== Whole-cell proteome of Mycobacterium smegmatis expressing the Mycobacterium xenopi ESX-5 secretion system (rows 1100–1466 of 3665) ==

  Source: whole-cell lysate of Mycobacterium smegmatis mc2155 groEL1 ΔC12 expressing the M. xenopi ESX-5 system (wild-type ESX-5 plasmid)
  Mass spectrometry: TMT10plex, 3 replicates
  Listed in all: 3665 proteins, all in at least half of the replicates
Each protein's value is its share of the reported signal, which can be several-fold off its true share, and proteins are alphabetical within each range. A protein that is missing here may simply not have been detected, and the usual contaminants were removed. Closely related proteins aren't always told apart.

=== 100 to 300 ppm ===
ald (Alanine dehydrogenase); alr (Alanine racemase); apeB (Probable M18 family aminopeptidase 2); arcA (Arginine deiminase); argC (N-acetyl-gamma-glutamyl-phosphate reductase); atpC (ATP synthase epsilon chain); bioA (Adenosylmethionine-8-amino-7-oxononanoate aminotransferase); coaA (Pantothenate kinase); cobB (Hydrogenobyrinate a,c-diamide synthase); cobL (Precorrin-6Y C5,15-methyltransferase (Decarboxylating)); cobQ (Cobyric acid synthase); ctpD (Probable cobalt/nickel-exporting P-type ATPase); cydB (Cytochrome D ubiquinol oxidase, subunit II); cydD (ABC transporter, CydDC cysteine exporter (CydDC-E) family protein, permease/ATP-binding protein CydD); dapF (Diaminopimelate epimerase); eccB3 (ESX-3 secretion system ATPase EccB3); eccD3 (ESX-3 secretion system protein EccD3); eccE3 (ESX-3 secretion system protein EccE3); egtB (Hercynine oxygenase); ehuA (Ectoine/hydroxyectoine ABC transporter, ATP-binding protein); fbiA (Phosphoenolpyruvate transferase); fmt (Methionyl-tRNA formyltransferase); frc (Formyl-CoA:oxalate CoA-transferase).
ftsQ (Cell division protein FtsQ); galU (UTP-glucose-1-phosphate uridylyltransferase); glfT1 (Galactofuranosyltransferase GlfT1); glgC (Glucose-1-phosphate adenylyltransferase); hemC (Porphobilinogen deaminase); hemG (Protoporphyrinogen oxidase); hflX (GTPase HflX); hisB (Imidazoleglycerol-phosphate dehydratase); hypE (Hydrogenase expression/formation protein HypE); irtB (Mycobactin import ATP-binding/permease protein IrtB); kdc (Alpha-keto-acid decarboxylase); lerK (L-erythrulose 1-kinase); lexA (LexA repressor); lgt (Phosphatidylglycerol--prolipoprotein diacylglyceryl transferase); lnt (Apolipoprotein N-acyltransferase); lppH (Putative conserved lipoprotein lpph); mak (Maltokinase); mbtM (Medium/long-chain-fatty-acid--[acyl-carrier-protein] ligase MbtM); menG (Demethylmenaquinone methyltransferase); menJ (Menaquinone reductase); mfs (Triacylglyceride transporter MSMEG_3069/MSMEI_2992); mmpS4 (MmpS4 protein); moaA (GTP 3',8-cyclase).
mraY (Phospho-N-acetylmuramoyl-pentapeptide-transferase); MSMEG_0007 (DUF3566 domain-containing protein); MSMEG_0020 (Periplasmic binding protein); MSMEG_0035 (FHA domain protein); MSMEG_0049 (Pirin domain protein); MSMEG_0054 (ISMsm2, transposase); MSMEG_0095 (Putative S-adenosyl-L-methionine-dependent methyltransferase MSMEG_0095/MSMEI_0092); MSMEG_0101 (Lipid/polyisoprenoid-binding YceI-like domain-containing protein); MSMEG_0114 (Extracellular solute-binding protein, family protein 3); MSMEG_0128 (Thioesterase superfamily protein); MSMEG_0136 (Virulence factor Mce family protein, putative); MSMEG_0222 (Uncharacterized protein); MSMEG_0235 (Probable conserved membrane protein); MSMEG_0240 (Uncharacterized protein); MSMEG_0246 (Sensor-type histidine kinase PrrB); MSMEG_0268 (Transcriptional regulator, GntR family protein); MSMEG_0270 (Aminoglycoside phosphotransferase); MSMEG_0290 (Diacylglycerol O-acyltransferase); MSMEG_0301 (Oxidoreductase, FAD-binding); MSMEG_0311 (Glycosyltransferase); MSMEG_0367 (O-demethylpuromycin-O-methyltransferase); MSMEG_0418 (Succinate dehydrogenase flavoprotein subunit); MSMEG_0424 (Hsp20/alpha crystallin family protein).
MSMEG_0491 (Transcriptional regulator, LacI family protein); MSMEG_0530 (Short chain dehydrogenase); MSMEG_0562 (ABC transporter); MSMEG_0597 (DNA ligase D polymerase domain-containing protein); MSMEG_0681 (p450 heme-thiolate protein); MSMEG_0692 (Molecular chaperone); MSMEG_0717 (Aldose 1-epimerase subfamily protein); MSMEG_0762 (Cytochrome P450 FAS1); MSMEG_0764 (Na+/H+ antiporter); MSMEG_0771 (Putative oxidoreductase YqjQ); MSMEG_0781 (Amino acid permease); MSMEG_0782 (Aminotransferase class-III); MSMEG_0787 (Bacterial extracellular solute-binding protein, family protein 3); MSMEG_0795 (ABC transporter ATP-binding protein); MSMEG_0836 (Putative glutamate--cysteine ligase 2-1); MSMEG_0840 (Transmembrane protein); MSMEG_0859 (Transcriptional regulator, TetR family protein); MSMEG_0867 (Hydrolase); MSMEG_0877 (Dihydrodipicolinate synthase); MSMEG_0897 (Four-carbon acid sugar kinase family protein); MSMEG_0906 (DNA-binding protein); MSMEG_0924 (Hydrolase, carbon-nitrogen family protein); MSMEG_0985 (Sugar transporter family protein).
MSMEG_0986 (RemM protein); MSMEG_0991 (NAD-dependent epimerase/dehydratase); MSMEG_1001 (Acetyltransferase, gnat family protein, putative); MSMEG_1043 (GntR-family protein transcriptional regulator); MSMEG_1052 (Amino acid carrier protein); MSMEG_1077 (Cell entry (Mce) related family protein); MSMEG_1191 (DUF5652 domain-containing protein); MSMEG_1199 (Integral membrane protein); MSMEG_1211 (Fatty acid desaturase); MSMEG_1248 (Uncharacterized protein); MSMEG_1268 (Nudix hydrolase); MSMEG_1291 (Putative oxidoreductase); MSMEG_1296 (Uricase); MSMEG_1387 (Putative acyl-CoA dehydrogenase); MSMEG_1448 (Integral membrane transporter); MSMEG_1475 (Luciferase-like domain-containing protein); MSMEG_1544 (PduO protein); MSMEG_1566 (Oxidoreductase); MSMEG_1576 (Alpha/beta hydrolase fold); MSMEG_1645 (NADH:flavin oxidoreductase/nadh oxidase); MSMEG_1708 (Ribose operon repressor, putative); MSMEG_1743 (Fatty acid desaturase); MSMEG_1770 (CsbD-like domain-containing protein).
MSMEG_1803 (RsbW protein); MSMEG_1812 (Acetyl-/propionyl-coenzyme A carboxylase AccE5); MSMEG_1837 (Secreted protein); MSMEG_1842 (Transcriptional regulator, TetR family protein); MSMEG_1891 (Putative SOS response-associated peptidase); MSMEG_1920 (Diacylglycerol kinase, catalytic region); MSMEG_1926 (Phosphoglycerate mutase family protein); MSMEG_1931 (Ferritin-like domain-containing protein); MSMEG_1936 (Peptidase metallopeptidase domain-containing protein); MSMEG_1938 (Aminoglycoside phosphotransferase); MSMEG_2048 (Alcohol dehydrogenase); MSMEG_2074 (AB hydrolase-1 domain-containing protein); MSMEG_2110 (DUF2993 domain-containing protein); MSMEG_2173 (GntR-family protein transcriptional regulator); MSMEG_2197 (FAD-dependent oxidoreductase 2 FAD binding domain-containing protein); MSMEG_2201 (ZbpA protein); MSMEG_2252 (Flavin-type hydroxylase); MSMEG_2267 (Tetratricopeptide repeat domain protein); MSMEG_2360 (4-coumarate:CoA ligase); MSMEG_2370 (DoxX subfamily protein, putative); MSMEG_2377 (p49 protein); MSMEG_2394 (Putative cystathionine gamma-synthase); MSMEG_2409 (Alpha/beta hydrolase fold family protein).
MSMEG_2413 (Putative methyltransferase); MSMEG_2433 (D-alanyl-D-alanine carboxypeptidase); MSMEG_2468 (L-carnitine dehydratase/bile acid-inducible protein F); MSMEG_2497 (Amidase family protein); MSMEG_2521 (Amidase); MSMEG_2536 (3-oxoacyl-[acyl-carrier-protein] reductase); MSMEG_2605 (Transcriptional regulator, GntR family protein); MSMEG_2652 (Iron repressor protein); MSMEG_2744 (Thymidylate synthase); MSMEG_2768 (OB-fold nucleic acid binding domain protein); MSMEG_2772 (Amino acid permease); MSMEG_2895 (Short chain oxidoreductase); MSMEG_2926 (Glycine betaine/carnitine/choline transport ATP-binding protein opuCA); MSMEG_3017 (Uncharacterized protein); MSMEG_3019 (Zinc-ribbon domain-containing protein); MSMEG_3020 (DUF3097 domain-containing protein); MSMEG_3034 (Metallopeptidase, M24 family protein); MSMEG_3045 (Integral membrane protein); MSMEG_3058 (Lipoprotein); MSMEG_3083 (Nucleoside-diphosphate sugar epimerase); MSMEG_3119 (ABC transporter, ATP-binding subunit); MSMEG_3142 (HTH-type transcriptional repressor AcnR); MSMEG_3161 (DUF4333 domain-containing protein).
MSMEG_3173 (L-asparaginase); MSMEG_3204 (Nitroreductase); MSMEG_3228 (Acyl-CoA thioesterase II); MSMEG_3233 (Cytochrome D ubiquinol oxidase subunit 1); MSMEG_3236 (ABC-type amino acid transport system, permease component); MSMEG_3238 (3-mercaptopyruvate sulfurtransferase); MSMEG_3251 (Branched-chain amino acid ABC transporter ATP-binding protein); MSMEG_3278 (DUF385 domain-containing protein); MSMEG_3302 (Short-chain dehydrogenase/reductase SDR); MSMEG_3313 (Xylose repressor, putative); MSMEG_3335 (Transcriptional regulator, IclR family protein, putative); MSMEG_3379 (2-deoxy-D-gluconate 3-dehydrogenase); MSMEG_3451 (Short-chain dehydrogenase/reductase); MSMEG_3506 (Putative amino acid decarboxylase, Pyridoxal-dependent protein); MSMEG_3578 (Putative cyclase); MSMEG_3594 (Anthranilate dioxygenase reductase); MSMEG_3622 (Urease accessory protein UreD); MSMEG_3636 (Ferric iron-binding periplasmic protein of ABC transporter); MSMEG_3638 (CBS domain protein); MSMEG_3683 (Uncharacterized protein); MSMEG_3704 (3-alpha-hydroxysteroid dehydrogenase); MSMEG_3708 (Catalase-related peroxidase); MSMEG_3751 (Hemolysin A).
MSMEG_3753 (Hydrolase); MSMEG_3786 (D-amino acid deaminase); MSMEG_3806 (Winged helix DNA-binding domain-containing protein); MSMEG_3855 (Lipoprotein); MSMEG_3856 (Transcriptional regulator, CadC); MSMEG_3861 (Amidohydrolase 3); MSMEG_3940 (Universal stress protein family protein); MSMEG_3952 (Uncharacterized protein); MSMEG_3959 (Transcriptional regulator); MSMEG_4022 (TetR-family protein transcriptional regulator); MSMEG_4024 (Transcriptional regulator, TetR family protein); MSMEG_4042 (Transcriptional regulator, GntR family protein); MSMEG_4057 (Transcriptional regulator, GntR family protein); MSMEG_4117 (2-deoxy-D-gluconate 3-dehydrogenase); MSMEG_4118 (Acyl-CoA dehydrogenase); MSMEG_4121 (GntR-family protein transcriptional regulator); MSMEG_4128 (Methyltransferase type 12 domain-containing protein); MSMEG_4142 (Transcriptional repressor, TetR family protein, putative); MSMEG_4200 (Peptidase M20); MSMEG_4220 (Pyridoxal phosphate homeostasis protein); MSMEG_4221 (Polyphenol oxidase); MSMEG_4243 (Serine/threonine-protein kinase PK-1); MSMEG_4245 (3'-5' exoribonuclease).
MSMEG_4248 (1-acylglycerol-3-phosphate O-acyltransferase); MSMEG_4332 (Glycerol-3-phosphate dehydrogenase); MSMEG_4400 (Alcohol dehydrogenase, zinc-containing); MSMEG_4476 (Uncharacterized protein); MSMEG_4509 (MbtG protein); MSMEG_4510 (Peptide synthetase mbtf); MSMEG_4512 (Polyketide synthetase mbtd); MSMEG_4524 (Anthranilate synthase component I); MSMEG_4557 (ABC transporter, ATP-binding protein); MSMEG_4558 (PemK-like protein); MSMEG_4561 (ABC Fe3+-siderophores transporter, periplasmic binding protein); MSMEG_4589 (Rhodanese domain protein/cystathionine beta-lyase); MSMEG_4650 (Putative oxidoreductase YisS); MSMEG_4652 (D-oliose 4-ketoreductase); MSMEG_4658 (Sugar ABC transporter substrate-binding protein); MSMEG_4659 (GntR-family protein transcriptional regulator); MSMEG_4683 (Putative formamidopyrimidine-DNA glycosylase); MSMEG_4716 (Acetyl-/propionyl-coenzyme A carboxylase alpha chain); MSMEG_4717 (Carboxyl transferase domain protein); MSMEG_4719 (Peptidase S9, prolyl oligopeptidase); MSMEG_4731 (Acyl-CoA synthase); MSMEG_4847 (Transcriptional regulator, TetR family protein); MSMEG_4912 (Putative helicase).
MSMEG_4924 (Adenylate cyclase, family protein 3); MSMEG_4977 (3'(2'),5'-bisphosphate nucleotidase, putative); MSMEG_5009 (ABC transporter) from Mycobacterium smegmatis; MSMEG_5010 (Smu12A); MSMEG_5017 (Lipoprotein); MSMEG_5054 (ABC transporter, quaternary amine uptake transporter (QAT) family protein, substrate-binding protein); MSMEG_5064 (Malyl-CoA lyase); MSMEG_5065 (Mg/Co/Ni transporter MgtE); MSMEG_5073 (Putative O-methyltransferase MSMEG_5073/MSMEI_4947); MSMEG_5102 (ABC transporter ATP-binding protein); MSMEG_5121 (Aminotransferase); MSMEG_5182 (2-Nitropropane dioxygenase); MSMEG_5199 (Putative acyl-CoA dehydrogenase); MSMEG_5201 (Regulatory protein GntR, HTH); MSMEG_5213 (Guanylate cyclase); MSMEG_5221 (GCN5-related N-acetyltransferase); MSMEG_5228 (3-beta hydroxysteroid dehydrogenase/isomerase family protein); MSMEG_5245 (Universal stress protein family protein); MSMEG_5262 (DUF4307 domain-containing protein); MSMEG_5276 (Enoyl-CoA hydratase); MSMEG_5282 (Transcriptional regulator); MSMEG_5284 (Patatin); MSMEG_5291 (Acyl-CoA synthase).
MSMEG_5310 (SAM-dependent methyltransferase); MSMEG_5318 (Glutamine ABC transporter, permease/substrate-binding protein); MSMEG_5362 (Transmembrane protein); MSMEG_5376 (Peptidase); MSMEG_5424 (Transcriptional regulator, TetR family protein); MSMEG_5440 (Deoxyribonuclease); MSMEG_5454 (Choloylglycine hydrolase, putative); MSMEG_5468 (Transmembrane protein); MSMEG_5469 (Acetyltransferase, GNAT family protein); MSMEG_5475 (Acetate operon repressor); MSMEG_5505 (DUF1707 domain-containing protein); MSMEG_5523 (Peptidase); MSMEG_5576 (D-mannonate oxidoreductase); MSMEG_5592 (Luciferase-like domain-containing protein); MSMEG_5594 (Ferredoxin-dependent glutamate synthase); MSMEG_5638 (Metallo-beta-lactamase family protein); MSMEG_5642 (Acetyl-coenzyme a carboxylase carboxyl transferase); MSMEG_5644 (Membrane protein); MSMEG_5659 (ABC transporter, ATP-binding protein); MSMEG_5660 (ABC transporter ATP-binding protein); MSMEG_5663 (Sensor-type histidine kinase PrrB); MSMEG_5673 (Transcriptional regulator); MSMEG_5681 (Probable ferredoxin/ferredoxin--NADP reductase).
MSMEG_5687 (23s ribosomal RNA methyltransferase); MSMEG_5702 (Molybdenum cofactor synthesis domain protein); MSMEG_5717 (Pyridoxamine 5'-phosphate oxidase family protein); MSMEG_5719 (Oxidoreductase); MSMEG_5726 (Uncharacterized protein); MSMEG_5768 (HTH tetR-type domain-containing protein); MSMEG_5774 (tRNA-dihydrouridine synthase); MSMEG_5775 (LytR/CpsA/Psr family protein); MSMEG_5785 (Probable exported protein); MSMEG_5795 (4-amino-4-deoxychorismate lyase); MSMEG_5830 (29 kDa antigen Cfp29); MSMEG_5843 (DUF1707 domain-containing protein); MSMEG_5858 (3-oxoacyl-[acyl-carrier-protein] reductase); MSMEG_5859 (Aldehyde dehydrogenase (NAD) family protein); MSMEG_5863 (Cytochrome P450 51); MSMEG_5893 (Mammalian cell entry protein); MSMEG_5896 (Virulence factor Mce family protein); MSMEG_5899 (Virulence factor Mce family protein); MSMEG_5906 (Putative acyl-CoA dehydrogenase); MSMEG_5923 (Acetyl-CoA acetyltransferase); MSMEG_5940 (2-keto-4-pentenoate hydratase); MSMEG_5968 (Polysaccharide biosynthesis protein); MSMEG_6002 (Coenzyme A transferase, subunit A).
MSMEG_6014 (Putative acyl-CoA dehydrogenase); MSMEG_6041 (Putative acyl-CoA dehydrogenase); MSMEG_6044 (HTH-type transcriptional regulator MSMEG_6044/MSMEI_5883); MSMEG_6099 (Probable conserved transmembrane protein rich in alanine); MSMEG_6112 (Hydrolase); MSMEG_6160 (ATP-dependent rna helicase, dead/deah box family protein); MSMEG_6183 (Serine protease); MSMEG_6220 (Lipoprotein); MSMEG_6290 (Putative DNA-binding protein); MSMEG_6300 (Transcriptional regulator, GntR family protein); MSMEG_6321 (Glycerol dehydratase large subunit); MSMEG_6330 (Prephenate dehydrogenase); MSMEG_6338 (Phosphoglycerate mutase family protein, putative); MSMEG_6352 (DUF4334 domain-containing protein); MSMEG_6394 (Carboxylesterase Culp6 homolog); MSMEG_6400 (Probable conserved transmembrane protein); MSMEG_6423 (Glycerophosphoryl diester phosphodiesterase family protein); MSMEG_6464 (Thioesterase domain-containing protein); MSMEG_6474 (Nucleoside-diphosphate-sugar epimerase); MSMEG_6518 (Uncharacterized protein MSMEG_6518/MSMEI_6344); MSMEG_6577 (Methylmalonyl-CoA carboxyltransferase 12S subunit); MSMEG_6585 (Acyl-CoA dehydrogenase); MSMEG_6593 (ATP-binding protein).
MSMEG_6643 (DNA-binding protein); MSMEG_6757 (Glycerol operon regulatory protein); MSMEG_6804 (Sugar ABC transporter substrate-binding protein); MSMEG_6874 (Aldehyde dehydrogenase); MSMEG_6909 (Amino acid ABC transporter, permease protein, 3-TM region, His/Glu/Gln/Arg/opine family protein); MSMEG_6916 (Short chain dehydrogenase); MSMEG_6928 (Secreted protein); MSMEG_6935 (N-acetylmuramoyl-L-alanine amidase); mtf2 (Fatty-acid O-methyltransferase); murD (UDP-N-acetylmuramoylalanine--D-glutamate ligase); mycP1 (Mycosin-1); nadK (NAD kinase); nusG (Transcription termination/antitermination protein NusG); orn (Oligoribonuclease); pbpA (Peptidoglycan D,D-transpeptidase PbpA); pbpB (Penicillin-binding protein PbpB); pcaC (4-carboxymuconolactone decarboxylase domain protein); pdxS (Pyridoxal 5'-phosphate synthase subunit PdxS); pheA (Prephenate dehydratase); pimA (Phosphatidyl-myo-inositol mannosyltransferase); pks5 (Mycocerosic acid synthase-like polyketide synthase); psd (Phosphatidylserine decarboxylase proenzyme); pth (Peptidyl-tRNA hydrolase).
purC (Phosphoribosylaminoimidazole-succinocarboxamide synthase); purQ (Phosphoribosylformylglycinamidine synthase subunit PurQ); purU (Formyltetrahydrofolate deformylase); pyrR (Bifunctional protein PyrR); rbfA (Ribosome-binding factor A); recX (Regulatory protein RecX); rimM (Ribosome maturation factor RimM); rmlA (Glucose-1-phosphate thymidylyltransferase); rph (Ribonuclease PH); rpmI (Large ribosomal subunit protein bL35); rpmJ (Large ribosomal subunit protein bL36); rpsZ (Small ribosomal subunit protein uS14B); rsmI (Ribosomal RNA small subunit methyltransferase I); saeB (Putative ESX-1 scaffolding and assembly protein SaeB); secF (Protein-export membrane protein SecF); selA (L-seryl-tRNA(Sec) selenium transferase); senX3 (Sensor-like histidine kinase SenX3); smpB (SsrA-binding protein); sthA (Soluble pyridine nucleotide transhydrogenase); thiG (Thiazole synthase); thpA (D-threitol-binding protein); ychF (Ribosome-binding ATPase YchF).